== Small molecules in feces of Swiss Webster mice colonized with a six-member defined gut bacterial community ==

Adult male germ-free Swiss Webster mice were gavaged with six human gut bacteria and kept on standard chow for four weeks. The community was Clostridium sporogenes plus Bacteroides thetaiotaomicron, Collinsella aerofaciens, Eubacterium rectale, Parabacteroides distasonis and Edwardsiella tarda. C. sporogenes is an amino-acid-fermenting anaerobe known for reductive metabolism of aromatic amino acids. Fecal extracts were measured by hydrophilic interaction chromatography with positive-mode mass spectrometry and matched to authentic standards.

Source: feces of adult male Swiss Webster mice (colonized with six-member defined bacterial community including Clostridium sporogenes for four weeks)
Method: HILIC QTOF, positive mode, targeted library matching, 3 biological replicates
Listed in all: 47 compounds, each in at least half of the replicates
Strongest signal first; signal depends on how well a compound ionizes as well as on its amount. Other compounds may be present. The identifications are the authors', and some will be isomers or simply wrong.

Choline; Creatinine; Glycerophosphocholine; Creatine; Cadaverine; Arginine; Glutamic acid; Betaine; Phenylalanine; Lysine; Leucine or Norleucine; N6,N6,N6-Trimethyllysine; Histidine; Carnitine; Methionine; Citrulline; N-Acetyllysine.
Nicotinamide; Linolenic acid; Acetylcholine; N-Methyl-aspartic acid; Tryptophan; Phenylethanolamine; Histamine; Tyrosine; Tauroursodeoxycholic acid; Adipic acid; Aspartic acid; Ursocholic acid; Taurine; Cinnamic acid; Biliverdin; Methylnicotinic acid; 1-Aminocyclopropane-1-carboxylic acid.
Trigonelline; 5-Valerolactone; Spermine; Catechol; Adenine; Cortisone; Melatonin; Lithocholic acid; 5,6-Dihydrothymine; 3,5-Dimethoxyphenol; 5-Methoxyindole-3-acetic acid; Heptanoic acid; Carnosine.

In these pellets, choline and creatinine are about equally abundant, followed by glycerophosphocholine, creatine and cadaverine. Cadaverine is a product of bacterial lysine decarboxylation. Bile acids such as ursocholic acid and lithocholic acid are also measured.